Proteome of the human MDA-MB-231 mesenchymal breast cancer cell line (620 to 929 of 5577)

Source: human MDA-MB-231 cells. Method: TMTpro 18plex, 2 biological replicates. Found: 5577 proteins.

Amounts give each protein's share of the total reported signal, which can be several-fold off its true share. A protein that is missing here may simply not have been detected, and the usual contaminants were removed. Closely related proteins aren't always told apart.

- SERPINH1 (Serpin H1) [380 ppm]
- HNRNPR (Heterogeneous nuclear ribonucleoprotein R) [380 ppm]
- DCTN2 (Dynactin subunit 2) [380 ppm]
- ABCF1 (ATP-binding cassette sub-family F member 1) [380 ppm]
- OGT (UDP-N-acetylglucosamine--peptide N-acetylglucosaminyltransferase 110 kDa subunit) [370 ppm]
- NME1 (Nucleoside diphosphate kinase A) [370 ppm]
- CPSF3 (Cleavage and polyadenylation specificity factor subunit 3) [370 ppm]
- SRSF1 (Serine/arginine-rich splicing factor 1) [370 ppm]
- SBNO1 (Protein strawberry notch homolog 1) [370 ppm]
- STAG2 (Cohesin subunit SA-2) [370 ppm]
- NCBP1 (Nuclear cap-binding protein subunit 1) [370 ppm]
- NEMF (Ribosome quality control complex subunit NEMF) [370 ppm]
- MCM7 (DNA replication licensing factor MCM7) [370 ppm]
- RPL13A (Large ribosomal subunit protein uL13) [370 ppm]
- RPS7 (Small ribosomal subunit protein eS7) [370 ppm]
- ARF4 (ADP-ribosylation factor 4) [370 ppm]
- HSD17B10 (3-hydroxyacyl-CoA dehydrogenase type-2) [370 ppm]
- FERMT2 (Fermitin family homolog 2) [370 ppm]
- BCAP31 (B-cell receptor-associated protein 31) [370 ppm]
- UGGT1 (UDP-glucose:glycoprotein glucosyltransferase 1) [370 ppm]
- PSME4 (Proteasome activator complex subunit 4) [370 ppm]
- RPS10 (Small ribosomal subunit protein eS10) [370 ppm]
- AIMP1 (Aminoacyl tRNA synthase complex-interacting multifunctional protein 1) [360 ppm]
- FTSJ3 (pre-rRNA 2'-O-ribose RNA methyltransferase FTSJ3) [360 ppm]
- LONP1 (Lon protease homolog, mitochondrial) [360 ppm]
- AP2M1 (AP-2 complex subunit mu) [360 ppm]
- SMU1 (WD40 repeat-containing protein SMU1) [360 ppm]
- WDHD1 (WD repeat and HMG-box DNA-binding protein 1) [360 ppm]
- TSG101 (Tumor susceptibility gene 101 protein) [360 ppm]
- NAA50 (N-alpha-acetyltransferase 50) [360 ppm]
- NUDCD1 (NudC domain-containing protein 1) [360 ppm]
- PARK7 (Parkinson disease protein 7) [360 ppm]
- HNRNPA1L2 (Heterogeneous nuclear ribonucleoprotein A1-like 2) [360 ppm]
- DRG1 (Developmentally-regulated GTP-binding protein 1) [360 ppm]
- VPS13C (Intermembrane lipid transfer protein VPS13C) [360 ppm]
- G3BP1 (Ras GTPase-activating protein-binding protein 1) [360 ppm]
- EBNA1BP2 (Probable rRNA-processing protein EBP2) [360 ppm]
- BAIAP2 (BAR/IMD domain-containing adapter protein 2) [360 ppm]
- DHX16 (Pre-mRNA-splicing factor ATP-dependent RNA helicase DHX16) [360 ppm]
- TBCD (Tubulin-specific chaperone D) [360 ppm]
- MAN2A1 (Alpha-mannosidase 2) [360 ppm]
- TXNDC5 (Thioredoxin domain-containing protein 5) [360 ppm]
- SACM1L (Phosphatidylinositol-3-phosphatase SAC1) [360 ppm]
- ACSL3 (Fatty acid CoA ligase Acsl3) [360 ppm]
- ECE1 (Endothelin-converting enzyme 1) [360 ppm]
- HPCAL1 (Hippocalcin-like protein 1) [360 ppm]
- TBL3 (Transducin beta-like protein 3) [350 ppm]
- TSR1 (Pre-rRNA-processing protein TSR1 homolog) [350 ppm]
- RRP1B (Ribosomal RNA processing protein 1 homolog B) [350 ppm]
- ELAC2 (Zinc phosphodiesterase ELAC protein 2) [350 ppm]
- BAG2 (BAG family molecular chaperone regulator 2) [350 ppm]
- CAB39 (Calcium-binding protein 39) [350 ppm]
- UBE2O ((E3-independent) E2 ubiquitin-conjugating enzyme) [350 ppm]
- EPS15L1 (Epidermal growth factor receptor substrate 15-like 1) [350 ppm]
- HSPA14 (Heat shock 70 kDa protein 14) [350 ppm]
- GBE1 (1,4-alpha-glucan-branching enzyme) [350 ppm]
- AFG3L2 (Mitochondrial inner membrane m-AAA protease component AFG3L2) [350 ppm]
- AGL (Glycogen debranching enzyme) [350 ppm]
- CLASP2 (CLIP-associating protein 2) [350 ppm]
- EIF3H (Eukaryotic translation initiation factor 3 subunit H) [350 ppm]
- SRP68 (Signal recognition particle subunit SRP68) [350 ppm]
- AP2A2 (AP-2 complex subunit alpha-2) [350 ppm]
- PGD (6-phosphogluconate dehydrogenase, decarboxylating) [350 ppm]
- RRP9 (U3 small nucleolar RNA-interacting protein 2) [350 ppm]
- SF1 (Splicing factor 1) [350 ppm]
- ADK (Adenosine kinase) [350 ppm]
- NDUFS1 (NADH-ubiquinone oxidoreductase 75 kDa subunit, mitochondrial) [350 ppm]
- PFKM (ATP-dependent 6-phosphofructokinase, muscle type) [350 ppm]
- TUBA1C (Tubulin alpha-1C chain) [350 ppm]
- PTGES3 (Prostaglandin E synthase 3) [350 ppm]
- ELP1 (Elongator complex protein 1) [350 ppm]
- CCAR1 (Cell division cycle and apoptosis regulator protein 1) [350 ppm]
- SAMM50 (Sorting and assembly machinery component 50 homolog) [350 ppm]
- ANP32B (Acidic leucine-rich nuclear phosphoprotein 32 family member B) [340 ppm]
- VDAC3 (Non-selective voltage-gated ion channel VDAC3) [340 ppm]
- DDX54 (ATP-dependent RNA helicase DDX54) [340 ppm]
- MRE11 (Double-strand break repair protein MRE11) [340 ppm]
- DDX39A (ATP-dependent RNA helicase DDX39A) [340 ppm]
- PNO1 (RNA-binding protein PNO1) [340 ppm]
- OXSR1 (Serine/threonine-protein kinase OSR1) [340 ppm]
- DDX10 (Probable ATP-dependent RNA helicase DDX10) [340 ppm]
- UBA2 (SUMO-activating enzyme subunit 2) [340 ppm]
- GBF1 (Golgi-specific brefeldin A-resistance guanine nucleotide exchange factor 1) [340 ppm]
- ALDH2 (Aldehyde dehydrogenase, mitochondrial) [340 ppm]
- TOMM34 (Mitochondrial import receptor subunit TOM34) [340 ppm]
- PRPF3 (U4/U6 small nuclear ribonucleoprotein Prp3) [340 ppm]
- EIF3I (Eukaryotic translation initiation factor 3 subunit I) [340 ppm]
- CPT1A (Carnitine O-palmitoyltransferase 1, liver isoform) [340 ppm]
- ST13 (Hsc70-interacting protein) [340 ppm]
- RPL17 (Large ribosomal subunit protein uL22) [340 ppm]
- SEPTIN2 (Septin-2) [340 ppm]
- PPAN (Suppressor of SWI4 1 homolog) [340 ppm]
- IGF2BP3 (Insulin-like growth factor 2 mRNA-binding protein 3) [340 ppm]
- CDK1 (Cyclin-dependent kinase 1) [340 ppm]
- CRNKL1 (Crooked neck-like protein 1) [340 ppm]
- HSDL2 (Hydroxysteroid dehydrogenase-like protein 2) [340 ppm]
- RNASEH2B (Ribonuclease H2 subunit B) [340 ppm]
- ESD (S-formylglutathione hydrolase) [340 ppm]
- PBK (Lymphokine-activated killer T-cell-originated protein kinase) [340 ppm]
- SKP1 (S-phase kinase-associated protein 1) [340 ppm]
- ZC3H15 (Zinc finger CCCH domain-containing protein 15) [340 ppm]
- RPL5 (Large ribosomal subunit protein uL18) [330 ppm]
- SH3BP4 (SH3 domain-binding protein 4) [330 ppm]
- STAT1 (Signal transducer and activator of transcription 1-alpha/beta) [330 ppm]
- TMEM263 (Transmembrane protein 263) [330 ppm]
- TAOK3 (Serine/threonine-protein kinase TAO3) [330 ppm]
- PRPF4 (U4/U6 small nuclear ribonucleoprotein Prp4) [330 ppm]
- NAA25 (N-alpha-acetyltransferase 25, NatB auxiliary subunit) [330 ppm]
- PPP6R3 (Serine/threonine-protein phosphatase 6 regulatory subunit 3) [330 ppm]
- PPM1G (Protein phosphatase 1G) [330 ppm]
- CSTF3 (Cleavage stimulation factor subunit 3) [330 ppm]
- SORD (Sorbitol dehydrogenase) [330 ppm]
- MTREX (Exosome RNA helicase MTR4) [330 ppm]
- ATL3 (Atlastin-3) [330 ppm]
- DRG2 (Developmentally-regulated GTP-binding protein 2) [330 ppm]
- CHAMP1 (Chromosome alignment-maintaining phosphoprotein 1) [330 ppm]
- AIFM1 (Apoptosis-inducing factor 1, mitochondrial) [330 ppm]
- AFDN (Afadin) [330 ppm]
- RPL7L1 (Ribosomal protein uL30-like) [330 ppm]
- RPS5 (Small ribosomal subunit protein uS7) [330 ppm]
- MVP (Major vault protein) [330 ppm]
- UGP2 (UTP--glucose-1-phosphate uridylyltransferase) [330 ppm]
- SIN3A (Paired amphipathic helix protein Sin3a) [330 ppm]
- BTAF1 (TATA-binding protein-associated factor 172) [330 ppm]
- HADHB (Trifunctional enzyme subunit beta, mitochondrial) [330 ppm]
- OSBPL8 (Oxysterol-binding protein-related protein 8) [330 ppm]
- RPP30 (Ribonuclease P protein subunit p30) [330 ppm]
- DDX47 (Probable ATP-dependent RNA helicase DDX47) [330 ppm]
- URB2 (Unhealthy ribosome biogenesis protein 2 homolog) [330 ppm]
- STRAP (Serine-threonine kinase receptor-associated protein) [330 ppm]
- PPP1R12A (Protein phosphatase 1 regulatory subunit 12A) [330 ppm]
- PC (Pyruvate carboxylase, mitochondrial) [330 ppm]
- EIF3J (Eukaryotic translation initiation factor 3 subunit J) [330 ppm]
- S100A11 (Protein S100-A11) [320 ppm]
- GNL3L (Guanine nucleotide-binding protein-like 3-like protein) [320 ppm]
- ACOT7 (Cytosolic acyl coenzyme A thioester hydrolase) [320 ppm]
- HNRNPF (Heterogeneous nuclear ribonucleoprotein F) [320 ppm]
- DDX23 (Probable ATP-dependent RNA helicase DDX23) [320 ppm]
- SLTM (SAFB-like transcription modulator) [320 ppm]
- CAPNS1 (Calpain small subunit 1) [320 ppm]
- GTF3C4 (General transcription factor 3C polypeptide 4) [320 ppm]
- ACTR2 (Actin-related protein 2) [320 ppm]
- DDX50 (ATP-dependent RNA helicase DDX50) [320 ppm]
- PHB1 (Prohibitin 1) [320 ppm]
- MYO18A (Unconventional myosin-XVIIIa) [320 ppm]
- CAPZA1 (F-actin-capping protein subunit alpha-1) [320 ppm]
- BYSL (Bystin) [320 ppm]
- NOP14 (Nucleolar protein 14) [320 ppm]
- DIAPH3 (Protein diaphanous homolog 3) [320 ppm]
- PBRM1 (Protein polybromo-1) [320 ppm]
- CENPF (Centromere protein F) [320 ppm]
- RPL23A (Large ribosomal subunit protein uL23) [320 ppm]
- PES1 (Pescadillo homolog) [320 ppm]
- CEP170 (Centrosomal protein of 170 kDa) [320 ppm]
- PITRM1 (Presequence protease, mitochondrial) [320 ppm]
- STAU1 (Double-stranded RNA-binding protein Staufen homolog 1) [320 ppm]
- KRR1 (KRR1 small subunit processome component homolog) [320 ppm]
- HTT (Huntingtin) [320 ppm]
- OGA (Protein O-GlcNAcase) [320 ppm]
- RANBP1 (Ran-specific GTPase-activating protein) [320 ppm]
- ATP6V1C1 (V-type proton ATPase subunit C 1) [310 ppm]
- HNRNPA3 (Heterogeneous nuclear ribonucleoprotein A3) [310 ppm]
- PDE12 (2',5'-phosphodiesterase 12) [310 ppm]
- FAM120A (Constitutive coactivator of PPAR-gamma-like protein 1) [310 ppm]
- TXLNA (Alpha-taxilin) [310 ppm]
- ITPA (Inosine triphosphate pyrophosphatase) [310 ppm]
- SH3KBP1 (SH3 domain-containing kinase-binding protein 1) [310 ppm]
- ABCD3 (ATP-binding cassette sub-family D member 3) [310 ppm]
- NIBAN2 (Protein Niban 2) [310 ppm]
- PSMD14 (26S proteasome non-ATPase regulatory subunit 14) [310 ppm]
- DPP3 (Dipeptidyl peptidase 3) [310 ppm]
- RIC8A (Chaperone Ric-8A) [310 ppm]
- EIF2S2 (Eukaryotic translation initiation factor 2 subunit 2) [310 ppm]
- GLOD4 (Glyoxalase domain-containing protein 4) [310 ppm]
- MAP2K3 (Dual specificity mitogen-activated protein kinase kinase 3) [310 ppm]
- KPNA2 (Importin subunit alpha-1) [310 ppm]
- ROCK2 (Rho-associated protein kinase 2) [310 ppm]
- PHGDH (D-3-phosphoglycerate dehydrogenase) [310 ppm]
- TBCE (Tubulin-specific chaperone E) [310 ppm]
- COPS2 (COP9 signalosome complex subunit 2) [310 ppm]
- RAP1GDS1 (Rap1 GTPase-GDP dissociation stimulator 1) [310 ppm]
- ANKFY1 (Rabankyrin-5) [310 ppm]
- SBDS (Ribosome maturation protein SBDS) [310 ppm]
- MRPS27 (Small ribosomal subunit protein mS27) [310 ppm]
- MAT2A (S-adenosylmethionine synthase isoform type-2) [310 ppm]
- SEC16A (Protein transport protein Sec16A) [310 ppm]
- PEBP1 (Phosphatidylethanolamine-binding protein 1) [310 ppm]
- RO60 (RNA-binding protein RO60) [310 ppm]
- PIK3C3 (Phosphatidylinositol 3-kinase catalytic subunit type 3) [310 ppm]
- RPS6 (Small ribosomal subunit protein eS6) [310 ppm]
- CDC5L (Cell division cycle 5-like protein) [310 ppm]
- ARMT1 (Damage-control phosphatase ARMT1) [310 ppm]
- WFS1 (Wolframin) [310 ppm]
- RPL15 (Large ribosomal subunit protein eL15) [310 ppm]
- RTCB (RNA-splicing ligase RtcB homolog) [300 ppm]
- CAPRIN1 (Caprin-1) [300 ppm]
- ADH5 (Alcohol dehydrogenase class-3) [300 ppm]
- COPG2 (Coatomer subunit gamma-2) [300 ppm]
- PRDX2 (Peroxiredoxin-2) [300 ppm]
- GOT1 (Aspartate aminotransferase, cytoplasmic) [300 ppm]
- USP15 (Ubiquitin carboxyl-terminal hydrolase 15) [300 ppm]
- PSMC6 (26S proteasome regulatory subunit 10B) [300 ppm]
- CAT (Catalase) [300 ppm]
- SLC1A5 (Neutral amino acid transporter B(0)) [300 ppm]
- PSIP1 (PC4 and SFRS1-interacting protein) [300 ppm]
- STAM (Signal transducing adapter molecule 1) [300 ppm]
- DIDO1 (Death-inducer obliterator 1) [300 ppm]
- RRM2 (Ribonucleoside-diphosphate reductase subunit M2) [300 ppm]
- BLMH (Bleomycin hydrolase) [300 ppm]
- PSMD4 (26S proteasome non-ATPase regulatory subunit 4) [300 ppm]
- TNKS1BP1 (182 kDa tankyrase-1-binding protein) [300 ppm]
- SERBP1 (SERPINE1 mRNA-binding protein 1) [300 ppm]
- LNPEP (Leucyl-cystinyl aminopeptidase) [300 ppm]
- RBM34 (RNA-binding protein 34) [300 ppm]
- PHF3 (PHD finger protein 3) [300 ppm]
- TCERG1 (Transcription elongation regulator 1) [300 ppm]
- PRKAR2A (cAMP-dependent protein kinase type II-alpha regulatory subunit) [300 ppm]
- RPL18A (Large ribosomal subunit protein eL20) [300 ppm]
- PRKCD (Protein kinase C delta type) [300 ppm]
- FSCN1 (Fascin) [300 ppm]
- PCID2 (PCI domain-containing protein 2) [300 ppm]
- SMARCAD1 (SWI/SNF-related matrix-associated actin-dependent regulator of chromatin subfamily A containing DEAD/H box 1) [300 ppm]
- PRKAR1A (cAMP-dependent protein kinase type I-alpha regulatory subunit) [300 ppm]
- SAMHD1 (Deoxynucleoside triphosphate triphosphohydrolase SAMHD1) [300 ppm]
- SDAD1 (Protein SDA1 homolog) [300 ppm]
- SON (Protein SON) [300 ppm]
- SNW1 (SNW domain-containing protein 1) [300 ppm]
- SLK (STE20-like serine/threonine-protein kinase) [300 ppm]
- EPHA2 (Ephrin type-A receptor 2) [300 ppm]
- HERC2 (E3 ubiquitin-protein ligase HERC2) [300 ppm]
- KIF4A (Chromosome-associated kinesin KIF4A) [300 ppm]
- CD2AP (CD2-associated protein) [300 ppm]
- CPNE1 (Copine-1) [300 ppm]
- H2BC20P (Putative histone H2B type 2-C) [300 ppm]
- RPS8 (Small ribosomal subunit protein eS8) [300 ppm]
- NUP107 (Nuclear pore complex protein Nup107) [300 ppm]
- DHX8 (ATP-dependent RNA helicase DHX8) [300 ppm]
- XPO7 (Exportin-7) [290 ppm]
- CPD (Carboxypeptidase D) [290 ppm]
- ECHS1 (Enoyl-CoA hydratase, mitochondrial) [290 ppm]
- RFC5 (Replication factor C subunit 5) [290 ppm]
- GPD2 (Glycerol-3-phosphate dehydrogenase, mitochondrial) [290 ppm]
- SRRM2 (Serine/arginine repetitive matrix protein 2) [290 ppm]
- UMPS (Uridine 5'-monophosphate synthase) [290 ppm]
- HNRNPH3 (Heterogeneous nuclear ribonucleoprotein H3) [290 ppm]
- PNN (Pinin) [290 ppm]
- FLOT1 (Flotillin-1) [290 ppm]
- VASP (Vasodilator-stimulated phosphoprotein) [290 ppm]
- ANXA3 (Annexin A3) [290 ppm]
- NAPA (Alpha-soluble NSF attachment protein) [290 ppm]
- AP1M1 (AP-1 complex subunit mu-1) [290 ppm]
- LIG3 (DNA ligase 3) [290 ppm]
- CSK (Tyrosine-protein kinase CSK) [290 ppm]
- LMNB2 (Lamin-B2) [290 ppm]
- ILVBL (2-hydroxyacyl-CoA lyase 2) [290 ppm]
- RFC2 (Replication factor C subunit 2) [290 ppm]
- DHX36 (ATP-dependent DNA/RNA helicase DHX36) [290 ppm]
- IDE (Insulin-degrading enzyme) [290 ppm]
- PPIH (Peptidyl-prolyl cis-trans isomerase H) [290 ppm]
- CLPX (ATP-dependent clpX-like chaperone, mitochondrial) [290 ppm]
- ERCC3 (General transcription and DNA repair factor IIH helicase/translocase subunit XPB) [290 ppm]
- PTPN1 (Tyrosine-protein phosphatase non-receptor type 1) [290 ppm]
- POLR1A (DNA-directed RNA polymerase I subunit RPA1) [290 ppm]
- FXR1 (RNA-binding protein FXR1) [290 ppm]
- NRP1 (Neuropilin-1) [290 ppm]
- PSMC5 (26S proteasome regulatory subunit 8) [290 ppm]
- TUFM (Elongation factor Tu, mitochondrial) [290 ppm]
- RPN2 (Dolichyl-diphosphooligosaccharide--protein glycosyltransferase subunit 2) [290 ppm]
- RPS17 (Small ribosomal subunit protein eS17) [290 ppm]
- CTNNBL1 (Beta-catenin-like protein 1) [290 ppm]
- SAFB (Scaffold attachment factor B1) [290 ppm]
- PSMA7 (Proteasome subunit alpha type-7) [290 ppm]
- GAPVD1 (GTPase-activating protein and VPS9 domain-containing protein 1) [290 ppm]
- H1-0 (Histone H1.0) [290 ppm]
- NDC1 (Nucleoporin NDC1) [290 ppm]
- TPM4 (Tropomyosin alpha-4 chain) [280 ppm]
- RPL19 (Large ribosomal subunit protein eL19) [280 ppm]
- MON2 (Protein MON2 homolog) [280 ppm]
- TCEA1 (Transcription elongation factor A protein 1) [280 ppm]
- DPYSL2 (Dihydropyrimidinase-related protein 2) [280 ppm]
- RASA1 (Ras GTPase-activating protein 1) [280 ppm]
- ARFGEF2 (Brefeldin A-inhibited guanine nucleotide-exchange protein 2) [280 ppm]
- UTP4 (U3 small nucleolar RNA-associated protein 4 homolog) [280 ppm]
- NOC4L (Nucleolar complex protein 4 homolog) [280 ppm]
- PARVA (Alpha-parvin) [280 ppm]
- SNX1 (Sorting nexin-1) [280 ppm]
- CTSD (Cathepsin D) [280 ppm]
- PWP2 (Periodic tryptophan protein 2 homolog) [280 ppm]
- PTPN11 (Tyrosine-protein phosphatase non-receptor type 11) [280 ppm]
- EXOC7 (Exocyst complex component 7) [280 ppm]
- RPL14 (Large ribosomal subunit protein eL14) [280 ppm]
- RHEB (GTP-binding protein Rheb) [280 ppm]
- UBTF (Nucleolar transcription factor 1) [280 ppm]
- VIRMA (Protein virilizer homolog) [280 ppm]
- HPRT1 (Hypoxanthine-guanine phosphoribosyltransferase) [280 ppm]
- RPAP3 (RNA polymerase II-associated protein 3) [280 ppm]
- DDX17 (Probable ATP-dependent RNA helicase DDX17) [280 ppm]
- RPS18 (Small ribosomal subunit protein uS13) [280 ppm]
- TK1 (Thymidine kinase, cytosolic) [280 ppm]
- LARP4 (La-related protein 4) [280 ppm]
- PSMD5 (26S proteasome non-ATPase regulatory subunit 5) [280 ppm]
- CUL3 (Cullin-3) [280 ppm]
- PSMD6 (26S proteasome non-ATPase regulatory subunit 6) [280 ppm]
- PFDN2 (Prefoldin subunit 2) [280 ppm]
- RPL32 (Large ribosomal subunit protein eL32) [280 ppm]
- MAP2K1 (Dual specificity mitogen-activated protein kinase kinase 1) [280 ppm]
- EXOC4 (Exocyst complex component 4) [280 ppm]
- CTNND1 (Catenin delta-1) [280 ppm]
- ADSL (Adenylosuccinate lyase) [280 ppm]
- RPL21 (Large ribosomal subunit protein eL21) [280 ppm]